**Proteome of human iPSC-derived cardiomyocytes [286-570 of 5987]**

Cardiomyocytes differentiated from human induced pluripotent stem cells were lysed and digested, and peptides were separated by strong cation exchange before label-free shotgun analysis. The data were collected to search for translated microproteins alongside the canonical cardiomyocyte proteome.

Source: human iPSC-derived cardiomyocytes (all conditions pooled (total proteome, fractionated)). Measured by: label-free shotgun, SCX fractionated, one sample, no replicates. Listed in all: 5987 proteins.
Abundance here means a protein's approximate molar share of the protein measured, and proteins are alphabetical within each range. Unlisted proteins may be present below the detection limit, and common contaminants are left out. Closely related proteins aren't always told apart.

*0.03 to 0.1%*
ABAT
ACAA2
ACADM
ACADVL
ACAT1
ACTBL2
ACTN4
ACTR3
AHCY
AK1
ALDH4A1
ALDH6A1
ALDH7A1
ALYREF
ANXA1
ANXA3
APEX1
APOE
APOO
ARF1/ARF3
ASAH1
B4DLN1 (Mitochondrial dicarboxylate carrier)
BCAM
BTF3L4
CAMK2D
CAP2
CAPZB
CAV1
CBX5
CCT2
CCT3
CCT5
CCT6A
CHCHD3
CIRBP
CKAP4
CLEC3B
CLTC
CMC1
COQ6
COX6A1
COX6B1
COX7A2
COX7A2L
CRIP1
CRYZ
CTNNA1
CTNNA3
CTNNB1
CTSB
CTSD
CTTN
CUTA
CYB5A
CYB5B
CYB5R1
DBI
DCT
DDT/DDTL
DDX17
DDX39B
DECR1
DHX9
DLAT
DLST
DPY30
DSP
DSTN
ECH1
ECHS1
ECI2
EIF3F
EIF4A1
EIF4A3
ELAVL1
ELOC
ERP29
FAHD1
FAM162A
FHL2
FXYD6
GANAB
GATD3
GDI2
GLUD1
GNG12
GPI
GRHPR
GSN
GSTK1
GYG1
H2AC14/H2AC12/H2AJ/…
H2AC20/H2AC18
HDGF
HIBADH
HIGD1A
HINT1
HMGB3
HNRNPAB
HNRNPDL
HNRNPH1
HNRNPR
HNRNPU
HP1BP3
HSDL2
HSP90AA1
HSPB7
HYOU1
IDH3B
IDH3G
IGF2BP1
ILF2
ILF3
IMMT
IVD
KGD4
KPNB1
KRT19
KTN1
LMAN2
LONP1
LRPPRC
LRRC59
LSM3
MACROH2A2
MOB4
MTCH2
MTX2
MXRA7
MYH10
MYH6
MYH9
MYL6
MYOM1
NAP1L4
NCAM1
NCL
NDUFA10
NDUFA12
NDUFA2
NDUFA7
NDUFA9
NDUFAB1
NDUFB3
NDUFB5
NDUFS1
NDUFS2
NDUFS4
NDUFS5
NDUFS6
NDUFS7
NDUFS8
NDUFV1
NDUFV2
NEBL
NES
NEXN
NIPSNAP1
NIPSNAP2
NIPSNAP3A
NME2/NME2P1
NPM1
NUTF2
OCIAD1
OGDH
PAFAH1B2
PCBP2
PDHX
PDIA4
PDLIM3
PFKM
PGD
PGM1
PGRMC2
PHGDH
PPIB
PPP1CB
PPP2R1A
PRDX3
PRKCSH
PRXL2A
PSMA5
PSMA7
PSME1
PTGES3
PTMS
PYGB
QKI
RAB11B
RAB1A
RAB7A
RACK1
RAD23B
RALY
RAN
RBBP4
RBM3
RBM8A
RBMX
RBP1
RHOA
RPL12
RPL13A/RPL13AP3
RPL19
RPL21
RPL27
RPL30
RPL32
RPL34
RPL38
RPL8
RPL9
RPN1
RPN2
RPS15
RPS16
RPS17
RPS23
RPS24
RPS27
RPS8
RTCB
RTN3
RUVBL1
S100A11
S100A13
SCCPDH
SDHA
SDHB
SEPTIN2
SERBP1
SFXN1
SH3BGRL
SHMT2
SLC25A11
SLC25A12
SLC8A1
SLIRP
SMPX
SNRPD2
SNRPE
SNRPG/SNRPGP15
SNU13
SOD1
SRP14
SRP9
SRSF10
SRSF4
SRSF7
SSB
ST13/ST13P5
STIP1
STMN1
SUB1
SUCLA2
SUCLG1
SUMO2
TALDO1
TIMM13
TMED10
TMEM205
TMEM256
TMOD1
TNNI3
TOMM22
TPT1
TRAP1
TRIM28
TUBB
TUBB6
TXN
UBA1
UBE2N
UCHL1
UGP2
UNC45B
UQCRB
UQCRFS1/UQCRFS1P1
UQCRQ
VAPA
VDAC3
WDR1
XRCC5
YWHAB
YWHAQ